== smk-1 (SMEK (Dictyostelium Suppressor of MEK null) homolog), Caenorhabditis elegans ==

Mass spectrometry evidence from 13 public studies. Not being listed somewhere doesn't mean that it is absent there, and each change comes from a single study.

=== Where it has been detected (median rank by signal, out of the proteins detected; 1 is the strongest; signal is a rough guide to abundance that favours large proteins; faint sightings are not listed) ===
embryo — no. 910 of 1900 (1 study)
whole animal — no. 1800 of 5000 (3 studies, 1600 to 2300)
young adult — no. 1800 of 5200 (2 studies, 1400 to 2100)
larva — no. 2000 of 3300 (1 study)
whole organism — no. 2500 of 4500 (3 studies, 2500 to 2600)
dauer larva — no. 2100 of 3100 (1 study)

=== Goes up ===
ufd-3 mutant vs wild type, in whole Caenorhabditis elegans worms: 1.5x (n=3)
added Sip1 vs no added chaperone, in insoluble fraction of lysate from non-synchronized hsp-17 deletion Caenorhabditis elegans heated at 37 °C: 2.8x (n=4)
200 µg/mL silica nanoparticles vs water mock control, in whole 4-day-old adult Caenorhabditis elegans EG1285 unc-47p::GFP GABAergic reporter worms: 1.8x (n=6)

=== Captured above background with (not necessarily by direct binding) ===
Sip1 pull-down vs pre-immune serum control, at 37 °C, in antiserum co-immunoprecipitations from lysate of mixed-stage Caenorhabditis elegans worms: quantified only in Sip1 37 °C (n=3)
Hsp16.2 pull-down vs pre-immune serum control, at 37 °C, in antiserum co-immunoprecipitations from lysate of mixed-stage Caenorhabditis elegans worms: quantified only in Hsp16.2 37 °C (n=3)

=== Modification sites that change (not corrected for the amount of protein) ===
S871 phosphorylation (H2KYN6): daf-15 knockdown vs control, in L1 larvae of Caenorhabditis elegans: 2.5x higher (n=10)